**Sus scrofa Serglycin (SRGN) [I3LKI1]**

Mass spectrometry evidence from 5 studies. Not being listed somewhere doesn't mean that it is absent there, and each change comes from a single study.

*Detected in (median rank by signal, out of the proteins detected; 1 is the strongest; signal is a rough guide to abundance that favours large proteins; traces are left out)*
blood serum: no. 150 of 320 (1 study)
blood plasma: no. 280 of 1000 (1 study)
lung: no. 1500 of 2800 (2 studies, 620 to 2400)
lung: no. 2400 of 6100 (1 study)